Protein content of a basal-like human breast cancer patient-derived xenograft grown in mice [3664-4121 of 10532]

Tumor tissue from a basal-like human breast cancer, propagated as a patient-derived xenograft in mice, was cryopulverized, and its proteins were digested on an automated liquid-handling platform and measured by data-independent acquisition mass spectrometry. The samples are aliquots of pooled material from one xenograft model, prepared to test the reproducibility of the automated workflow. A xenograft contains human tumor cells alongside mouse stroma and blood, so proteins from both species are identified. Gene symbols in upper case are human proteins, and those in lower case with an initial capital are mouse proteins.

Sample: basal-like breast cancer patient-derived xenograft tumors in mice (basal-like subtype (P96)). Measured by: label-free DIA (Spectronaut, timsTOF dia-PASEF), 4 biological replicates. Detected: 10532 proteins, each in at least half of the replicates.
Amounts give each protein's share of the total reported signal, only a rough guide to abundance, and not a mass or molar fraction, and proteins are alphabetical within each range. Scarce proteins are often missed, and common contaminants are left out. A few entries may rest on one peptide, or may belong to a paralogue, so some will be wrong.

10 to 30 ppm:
Aanat [O88816] from Mus musculus; ABHD5 [Q8WTS1] from Homo sapiens; ACBD6 [Q9BR61] from Homo sapiens; Acot9 [Q9R0X4] from Mus musculus; ACP2 [P11117] from Homo sapiens; ACP6 [Q9NPH0] from Homo sapiens; Actn3 [O88990] from Mus musculus; ADAM15 [Q13444] from Homo sapiens; Adh4 [Q9QYY9] from Mus musculus; ADIPOR1 [Q96A54] from Homo sapiens; AGPAT1 [Q99943] from Homo sapiens; AGT [P01019] from Homo sapiens; ALG5 [Q9Y673] from Homo sapiens; ANKFY1 [Q9P2R3] from Homo sapiens; ANKRD13A [Q8IZ07] from Homo sapiens; ANPEP [P15144] from Homo sapiens; Anpep [P97449] from Mus musculus; ARAP1 [Q96P48] from Homo sapiens; ARFGEF1 [Q9Y6D6] from Homo sapiens; ARFIP2 [P53365] from Homo sapiens; ARHGAP10 [A1A4S6] from Homo sapiens; ARHGAP29 [Q52LW3] from Homo sapiens; ARHGAP35 [Q9NRY4] from Homo sapiens; ARHGEF16 [Q5VV41] from Homo sapiens; ARHGEF5 [Q12774] from Homo sapiens.
ARID4B [Q4LE39] from Homo sapiens; ARMC10 [Q8N2F6] from Homo sapiens; ARRDC1 [Q8N5I2] from Homo sapiens; ASAP2 [O43150] from Homo sapiens; ASCC1 [Q8N9N2] from Homo sapiens; ASCC2 [Q9H1I8] from Homo sapiens; ASDURF [L0R819] from Homo sapiens; ASMTL [O95671] from Homo sapiens; ATAD2 [Q6PL18] from Homo sapiens; ATG4B [Q9Y4P1] from Homo sapiens; ATG5 [Q9H1Y0] from Homo sapiens; ATM [Q13315] from Homo sapiens; ATP2B4 [P23634] from Homo sapiens; Atp5mk [Q78IK2] from Mus musculus; Atp5pd [Q9DCX2] from Mus musculus; ATP6V0A2 [Q9Y487] from Homo sapiens; Atxn10 [P28658] from Mus musculus; ATXN2 [Q99700] from Homo sapiens; AVEN [Q9NQS1] from Homo sapiens; B4GALT1 [P15291] from Homo sapiens; BAG1 [Q99933] from Homo sapiens; Bcar1 [Q61140] from Mus musculus; BCL7C [Q8WUZ0] from Homo sapiens; BIN1 [O00499] from Homo sapiens; BIRC5 [O15392] from Homo sapiens.
Blvra [Q9CY64] from Mus musculus; BPNT2 [Q9NX62] from Homo sapiens; BRD1 [O95696] from Homo sapiens; BRD2 [P25440] from Homo sapiens; BTAF1 [O14981] from Homo sapiens; C1qbp [O35658] from Mus musculus; C8g [Q8VCG4] from Mus musculus; CAMSAP2 [Q08AD1] from Homo sapiens; CARS2 [Q9HA77] from Homo sapiens; Cast [P51125] from Mus musculus; CBS [P35520] from Homo sapiens; CCDC93 [Q567U6] from Homo sapiens; Cdc23 [Q8BGZ4] from Mus musculus; CDC42BPB [Q9Y5S2] from Homo sapiens; CDH3 [P22223] from Homo sapiens; Cdh5 [P55284] from Mus musculus; CDKN2AIP [Q9NXV6] from Homo sapiens; CEP350 [Q5VT06] from Homo sapiens; CEP43 [O95684] from Homo sapiens; CHAF1B [Q13112] from Homo sapiens; CHD7 [Q9P2D1] from Homo sapiens; CHMP1B [Q7LBR1] from Homo sapiens; CITED4 [Q96RK1] from Homo sapiens; CMTR1 [Q8N1G2] from Homo sapiens; CNOT3 [O75175] from Homo sapiens.
CNOT6L [Q96LI5] from Homo sapiens; CNPY3 [Q9BT09] from Homo sapiens; CNPY4 [Q8N129] from Homo sapiens; Col4a2 [P08122] from Mus musculus; COMMD10 [Q9Y6G5] from Homo sapiens; COMMD4 [Q9H0A8] from Homo sapiens; COMMD7 [Q86VX2] from Homo sapiens; COQ7 [Q99807] from Homo sapiens; CREBBP [Q92793] from Homo sapiens; Crkl [P47941] from Mus musculus; CRLF3 [Q8IUI8] from Homo sapiens; CRTAP [O75718] from Homo sapiens; CSDE1 [O75534] from Homo sapiens; CSNK1E [P49674] from Homo sapiens; CSTF2T [Q9H0L4] from Homo sapiens; Ctbp1 [O88712] from Mus musculus; Ctsa [P16675] from Mus musculus; Cttn [Q60598] from Mus musculus; CTTNBP2NL [Q9P2B4] from Homo sapiens; CUTC [Q9NTM9] from Homo sapiens; CWC27 [Q6UX04] from Homo sapiens; CWF19L1 [Q69YN2] from Homo sapiens; Cygb [Q9CX80] from Mus musculus; CYTH2 [Q99418] from Homo sapiens; DAG1 [Q14118] from Homo sapiens.
DCAF13 [Q9NV06] from Homo sapiens; Ddah1 [Q9CWS0] from Mus musculus; DERPC [P0CG12] from Homo sapiens; DHPS [P49366] from Homo sapiens; DHX36 [Q9H2U1] from Homo sapiens; DHX57 [Q6P158] from Homo sapiens; DIMT1 [Q9UNQ2] from Homo sapiens; DIP2A [Q14689] from Homo sapiens; DLGAP5 [Q15398] from Homo sapiens; DMAC1 [Q96GE9] from Homo sapiens; DNAJC17 [Q9NVM6] from Homo sapiens; DNMT3A [Q9Y6K1] from Homo sapiens; DOCK1 [Q14185] from Homo sapiens; DOCK6 [Q96HP0] from Homo sapiens; DPF2 [Q92785] from Homo sapiens; Dpp7 [Q9ET22] from Mus musculus; Dpp9 [Q8BVG4] from Mus musculus; DUS2 [Q9NX74] from Homo sapiens; DYRK1A [Q13627] from Homo sapiens; Ecm1 [Q61508] from Mus musculus; EDC3 [Q96F86] from Homo sapiens; Eef1b [O70251] from Mus musculus; EIF4E2 [O60573] from Homo sapiens; Emc1 [Q8C7X2] from Mus musculus; ENDOD1 [O94919] from Homo sapiens.
EPB41 [P11171] from Homo sapiens; EPN1 [Q9Y6I3] from Homo sapiens; Eprs1 [Q8CGC7] from Mus musculus; ERCC2 [P18074] from Homo sapiens; ERGIC3 [Q9Y282] from Homo sapiens; ERLIN1 [O75477] from Homo sapiens; ERO1A [Q96HE7] from Homo sapiens; EXOSC7 [Q15024] from Homo sapiens; EXOSC8 [Q96B26] from Homo sapiens; Fam114a1 [Q9D281] from Mus musculus; FAM114A1 [Q8IWE2] from Homo sapiens; FAM20B [O75063] from Homo sapiens; FAM83B [Q5T0W9] from Homo sapiens; FAR1 [Q8WVX9] from Homo sapiens; FASTKD2 [Q9NYY8] from Homo sapiens; FBXO7 [Q9Y3I1] from Homo sapiens; FDX1 [P10109] from Homo sapiens; FHIP1A [Q05DH4] from Homo sapiens; Fkbp10 [Q61576] from Mus musculus; Flnc [Q8VHX6] from Mus musculus; FN3KRP [Q9HA64] from Homo sapiens; FOCAD [Q5VW36] from Homo sapiens; FOXP4 [Q8IVH2] from Homo sapiens; G3bp2 [P97379] from Mus musculus; GALT [P07902] from Homo sapiens.
GATAD2A [Q86YP4] from Homo sapiens; GATD1 [Q8NB37] from Homo sapiens; GGCX [P38435] from Homo sapiens; GGT1 [P19440] from Homo sapiens; Gins4 [Q99LZ3] from Mus musculus; GLB1L [Q6UWU2] from Homo sapiens; Glrx [Q9QUH0] from Mus musculus; Glrx3 [Q9CQM9] from Mus musculus; Gng12 [Q9DAS9] from Mus musculus; Golga4 [Q91VW5] from Mus musculus; Gpc1 [Q9QZF2] from Mus musculus; GRB7 [Q14451] from Homo sapiens; GRHL2 [Q6ISB3] from Homo sapiens; GSK3A [P49840] from Homo sapiens; GSK3B [P49841] from Homo sapiens; GTF3C2 [Q8WUA4] from Homo sapiens; GTPBP10 [A4D1E9] from Homo sapiens; HARS2 [P49590] from Homo sapiens; HDDC2 [Q7Z4H3] from Homo sapiens; HEMK2 [Q9Y5N5] from Homo sapiens; Hexa [P29416] from Mus musculus; Hibadh [Q99L13] from Mus musculus; HINT3 [Q9NQE9] from Homo sapiens; HIP1 [O00291] from Homo sapiens; HIRA [P54198] from Homo sapiens.
HLCS [P50747] from Homo sapiens; HMCES [Q96FZ2] from Homo sapiens; HMGCS2 [P54868] from Homo sapiens; HMGXB4 [Q9UGU5] from Homo sapiens; Hnrnpl [Q8R081] from Mus musculus; Hook2 [Q7TMK6] from Mus musculus; Hsd17b10 [O08756] from Mus musculus; Hsd17b4 [P51660] from Mus musculus; HSDL1 [Q3SXM5] from Homo sapiens; Hspa13 [Q8BM72] from Mus musculus; Igfals [P70389] from Mus musculus; IGHMBP2 [P38935] from Homo sapiens; IL34 [Q6ZMJ4] from Homo sapiens; IMP4 [Q96G21] from Homo sapiens; INTS1 [Q8N201] from Homo sapiens; INTS10 [Q9NVR2] from Homo sapiens; Itgb1 [P09055] from Mus musculus; IVNS1ABP [Q9Y6Y0] from Homo sapiens; KDM5B [Q9UGL1] from Homo sapiens; KGD4 [P82909] from Homo sapiens; Klkb1 [P26262] from Mus musculus; KRTCAP2 [Q8N6L1] from Homo sapiens; LAMA4 [Q16363] from Homo sapiens; Lamp1 [P11438] from Mus musculus; Lamp2 [P17047] from Mus musculus.
LARS2 [Q15031] from Homo sapiens; LDAF1 [Q96B96] from Homo sapiens; LDB3 [O75112] from Homo sapiens; LEMD2 [Q8NC56] from Homo sapiens; LHPP [Q9H008] from Homo sapiens; LIMCH1 [Q9UPQ0] from Homo sapiens; Lnpk [Q7TQ95] from Mus musculus; LRPAP1 [P30533] from Homo sapiens; LRRC57 [Q8N9N7] from Homo sapiens; LYAR [Q9NX58] from Homo sapiens; Lyplal1 [Q3UFF7] from Mus musculus; MACO1 [Q8N5G2] from Homo sapiens; MAGT1 [Q9H0U3] from Homo sapiens; MAP2K3 [P46734] from Homo sapiens; MAPKAPK3 [Q16644] from Homo sapiens; MBOAT7 [Q96N66] from Homo sapiens; Mcam [Q8R2Y2] from Mus musculus; MCEE [Q96PE7] from Homo sapiens; MECP2 [P51608] from Homo sapiens; MECR [Q9BV79] from Homo sapiens; MED23 [Q9ULK4] from Homo sapiens; Mettl13 [Q91YR5] from Mus musculus; MEX3A [A1L020] from Homo sapiens; Mfap5 [Q9QZJ6] from Mus musculus; MFF [Q9GZY8] from Homo sapiens.
MGMT [P16455] from Homo sapiens; MIEN1 [Q9BRT3] from Homo sapiens; MOB2 [Q70IA6] from Homo sapiens; MRGBP [Q9NV56] from Homo sapiens; MRI1 [Q9BV20] from Homo sapiens; MRPL18 [Q9H0U6] from Homo sapiens; MRTFB [Q9ULH7] from Homo sapiens; MTA3 [Q9BTC8] from Homo sapiens; MTARC2 [Q969Z3] from Homo sapiens; MTM1 [Q13496] from Homo sapiens; MTOR [P42345] from Homo sapiens; MYO18A [Q92614] from Homo sapiens; MYO9B [Q13459] from Homo sapiens; Myoz1 [Q9JK37] from Mus musculus; NAA30 [Q147X3] from Homo sapiens; NAF1 [Q96HR8] from Homo sapiens; Nap1l4 [Q78ZA7] from Mus musculus; Nars1 [Q8BP47] from Mus musculus; Naxe [Q8K4Z3] from Mus musculus; NBEAL2 [Q6ZNJ1] from Homo sapiens; Ndrg2 [Q9QYG0] from Mus musculus; Ndufa4 [Q62425] from Mus musculus; NDUFAF7 [Q7L592] from Homo sapiens; NDUFB1 [O75438] from Homo sapiens; NDUFS6 [O75380] from Homo sapiens.
NEK9 [Q8TD19] from Homo sapiens; NELFA [Q9H3P2] from Homo sapiens; NHSL3 [Q9P206] from Homo sapiens; NISCH [Q9Y2I1] from Homo sapiens; NLRX1 [Q86UT6] from Homo sapiens; NOA1 [Q8NC60] from Homo sapiens; NOL9 [Q5SY16] from Homo sapiens; NPC1 [O15118] from Homo sapiens; NQO2 [P16083] from Homo sapiens; NSUN6 [Q8TEA1] from Homo sapiens; NUDT2 [P50583] from Homo sapiens; ODR4 [Q5SWX8] from Homo sapiens; OSBPL11 [Q9BXB4] from Homo sapiens; Otud4 [B2RRE7] from Mus musculus; OXR1 [Q8N573] from Homo sapiens; OXSM [Q9NWU1] from Homo sapiens; P4ha1 [Q60715] from Mus musculus; PATZ1 [Q9HBE1] from Homo sapiens; Pcyox1 [Q9CQF9] from Mus musculus; Pdcd6ip [Q9WU78] from Mus musculus; PDPK1 [O15530] from Homo sapiens; PEX1 [O43933] from Homo sapiens; PFKFB3 [Q16875] from Homo sapiens; Pfkm [P47857] from Mus musculus; PHAX [Q9H814] from Homo sapiens.
PHF23 [Q9BUL5] from Homo sapiens; PHF6 [Q8IWS0] from Homo sapiens; PHKA2 [P46019] from Homo sapiens; Phkb [Q7TSH2] from Mus musculus; Phpt1 [Q9DAK9] from Mus musculus; PHRF1 [Q9P1Y6] from Homo sapiens; PIH1D1 [Q9NWS0] from Homo sapiens; PKP4 [Q99569] from Homo sapiens; Plcg1 [Q62077] from Mus musculus; PLEKHA7 [Q6IQ23] from Homo sapiens; PLEKHF2 [Q9H8W4] from Homo sapiens; PMF1 [Q6P1K2] from Homo sapiens; PML [P29590] from Homo sapiens; PNKP [Q96T60] from Homo sapiens; PNO1 [Q9NRX1] from Homo sapiens; PNPLA2 [Q96AD5] from Homo sapiens; POGK [Q9P215] from Homo sapiens; POLB [P06746] from Homo sapiens; POLR1E [Q9GZS1] from Homo sapiens; POLR1G [O15446] from Homo sapiens; POLR3A [O14802] from Homo sapiens; POLR3E [Q9NVU0] from Homo sapiens; POM121C [A8CG34] from Homo sapiens; Pon1 [P52430] from Mus musculus; POU2F1 [P14859] from Homo sapiens.
PPFIA1 [Q13136] from Homo sapiens; PPIP5K2 [O43314] from Homo sapiens; PPP1R11 [O60927] from Homo sapiens; Ppp1r9b [Q6R891] from Mus musculus; PPP4R2 [Q9NY27] from Homo sapiens; PPP6R2 [O75170] from Homo sapiens; PPP6R3 [Q5H9R7] from Homo sapiens; PRCP [P42785] from Homo sapiens; PRIM2 [P49643] from Homo sapiens; PRKAR1B [P31321] from Homo sapiens; PRPF38A [Q8NAV1] from Homo sapiens; PRPF39 [Q86UA1] from Homo sapiens; Psma7 [Q9Z2U0] from Mus musculus; Psmb8 [P28063] from Mus musculus; Psmg4 [P0C7N9] from Mus musculus; PSMG4 [Q5JS54] from Homo sapiens; QRICH1 [Q2TAL8] from Homo sapiens; Rab21 [P35282] from Mus musculus; RAB43 [Q86YS6] from Homo sapiens; RAB4B [P61018] from Homo sapiens; Rabgap1l [A6H6A9] from Mus musculus; RAD23A [P54725] from Homo sapiens; RAMAC [Q9BTL3] from Homo sapiens; Ranbp1 [P34022] from Mus musculus; RANBP10 [Q6VN20] from Homo sapiens.
RASSF2 [P50749] from Homo sapiens; RBBP9 [O75884] from Homo sapiens; Rbfox2 [Q8BP71] from Mus musculus; RBM6 [P78332] from Homo sapiens; RBM7 [Q9Y580] from Homo sapiens; Rbms2 [Q8VC70] from Mus musculus; Rbp1 [Q00915] from Mus musculus; RCC1L [Q96I51] from Homo sapiens; REXO4 [Q9GZR2] from Homo sapiens; RFC1 [P35251] from Homo sapiens; RFC3 [P40938] from Homo sapiens; RIOX2 [Q8IUF8] from Homo sapiens; RIPK1 [Q13546] from Homo sapiens; RPE [Q96AT9] from Homo sapiens; RPGRIP1L [Q68CZ1] from Homo sapiens; Rpl7 [P14148] from Mus musculus; Rplp2 [P99027] from Mus musculus; RRP1B [Q14684] from Homo sapiens; RRP8 [O43159] from Homo sapiens; RSF1 [Q96T23] from Homo sapiens; RXRB [P28702] from Homo sapiens; SAMD4B [Q5PRF9] from Homo sapiens; SCAMP2 [O15127] from Homo sapiens; SCO2 [O43819] from Homo sapiens; SDC1 [P18827] from Homo sapiens.
SDCBP [O00560] from Homo sapiens; SDF4 [Q9BRK5] from Homo sapiens; Sdhb [Q9CQA3] from Mus musculus; SEPHS2 [Q99611] from Homo sapiens; SERPINB6 [P35237] from Homo sapiens; SETD2 [Q9BYW2] from Homo sapiens; SETMAR [Q53H47] from Homo sapiens; Sf1 [Q64213] from Mus musculus; SFT2D3 [Q587I9] from Homo sapiens; SH3BP4 [Q9P0V3] from Homo sapiens; SHMT1 [P34896] from Homo sapiens; Shmt2 [Q9CZN7] from Mus musculus; SHROOM3 [Q8TF72] from Homo sapiens; SIAE [Q9HAT2] from Homo sapiens; SIGMAR1 [Q99720] from Homo sapiens; SLC7A5 [Q01650] from Homo sapiens; Sltm [Q8CH25] from Mus musculus; SLX9 [Q9NSI2] from Homo sapiens; SMAD4 [Q13485] from Homo sapiens; SMARCA2 [P51531] from Homo sapiens; SMC6 [Q96SB8] from Homo sapiens; SNTB2 [Q13425] from Homo sapiens; SNX4 [O95219] from Homo sapiens; SNX9 [Q9Y5X1] from Homo sapiens; SPAG7 [O75391] from Homo sapiens.
SPAST [Q9UBP0] from Homo sapiens; SPCS1 [Q9Y6A9] from Homo sapiens; SPNS1 [Q9H2V7] from Homo sapiens; SPPL2C [Q8IUH8] from Homo sapiens; Spr [Q64105] from Mus musculus; SRCAP [Q6ZRS2] from Homo sapiens; ST14 [Q9Y5Y6] from Homo sapiens; STAT2 [P52630] from Homo sapiens; STAT6 [P42226] from Homo sapiens; STAU2 [Q9NUL3] from Homo sapiens; Stip1 [Q60864] from Mus musculus; STK4 [Q13043] from Homo sapiens; STOM [P27105] from Homo sapiens; SUGP1 [Q8IWZ8] from Homo sapiens; Sugt1 [Q9CX34] from Mus musculus; SYNE2 [Q8WXH0] from Homo sapiens; SYPL1 [Q16563] from Homo sapiens; SYT7 [O43581] from Homo sapiens; TAF3 [Q5VWG9] from Homo sapiens; TAF9 [Q16594] from Homo sapiens; TARDBP [Q13148] from Homo sapiens; TBC1D9B [Q66K14] from Homo sapiens; Tbcb [Q9D1E6] from Mus musculus; TBCK [Q8TEA7] from Homo sapiens; TC2N [Q8N9U0] from Homo sapiens.
Tfip11 [Q9ERA6] from Mus musculus; TGFB1I1 [O43294] from Homo sapiens; Thada [A8C756] from Mus musculus; TIMM8B [Q9Y5J9] from Homo sapiens; TMA16 [Q96EY4] from Homo sapiens; TMED1 [Q13445] from Homo sapiens; TNPO2 [O14787] from Homo sapiens; TOE1 [Q96GM8] from Homo sapiens; TOM1L2 [Q6ZVM7] from Homo sapiens; TONSL [Q96HA7] from Homo sapiens; TOR1AIP2 [Q8NFQ8] from Homo sapiens; Tp53bp2 [Q8CG79] from Mus musculus; TPRN [Q4KMQ1] from Homo sapiens; TRADD [Q15628] from Homo sapiens; TRAPPC2L [Q9UL33] from Homo sapiens; Tsc22d3 [Q9Z2S7] from Mus musculus; TTC27 [Q6P3X3] from Homo sapiens; TTC9 [Q92623] from Homo sapiens; TUBA1C [Q9BQE3] from Homo sapiens; TUBGCP3 [Q96CW5] from Homo sapiens; TXNDC15 [Q96J42] from Homo sapiens; TXNRD2 [Q9NNW7] from Homo sapiens; UBAC2 [Q8NBM4] from Homo sapiens; UBR7 [Q8N806] from Homo sapiens; UEVLD [Q8IX04] from Homo sapiens.
Ugdh [O70475] from Mus musculus; Uggt1 [Q6P5E4] from Mus musculus; UHRF2 [Q96PU4] from Homo sapiens; Upp1 [P52624] from Mus musculus; Uqcrc1 [Q9CZ13] from Mus musculus; URM1 [Q9BTM9] from Homo sapiens; Usp14 [Q9JMA1] from Mus musculus; USP24 [Q9UPU5] from Homo sapiens; UTP3 [Q9NQZ2] from Homo sapiens; UXT [Q9UBK9] from Homo sapiens; VPS11 [Q9H270] from Homo sapiens; VPS18 [Q9P253] from Homo sapiens; VPS33B [Q9H267] from Homo sapiens; VPS51 [Q9UID3] from Homo sapiens; VTI1B [Q9UEU0] from Homo sapiens; Vwa1 [Q8R2Z5] from Mus musculus; WAPL [Q7Z5K2] from Homo sapiens; WASL [O00401] from Homo sapiens; WDR91 [A4D1P6] from Homo sapiens; WFS1 [O76024] from Homo sapiens; Wipf2 [Q6PEV3] from Mus musculus; Ybx3 [Q9JKB3] from Mus musculus; YES1 [P07947] from Homo sapiens; YIPF3 [Q9GZM5] from Homo sapiens; YIPF6 [Q96EC8] from Homo sapiens.
Ythdf1 [P59326] from Mus musculus; ZCCHC3 [Q9NUD5] from Homo sapiens; ZFYVE19 [Q96K21] from Homo sapiens; ZMIZ2 [Q8NF64] from Homo sapiens; ZMYM3 [Q14202] from Homo sapiens; ZMYND8 [Q9ULU4] from Homo sapiens; ZNF318 [Q5VUA4] from Homo sapiens; ZNF462 [Q96JM2] from Homo sapiens.